Title: HexCer 18:0;O3/23:0;(2OH)

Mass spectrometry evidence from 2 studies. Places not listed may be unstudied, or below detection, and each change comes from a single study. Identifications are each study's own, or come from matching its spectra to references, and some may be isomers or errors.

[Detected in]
* jejunum lumen (Homo sapiens) | 1 study
* intestinal lumen (Homo sapiens) | 1 study
* stool (Homo sapiens) | 1 study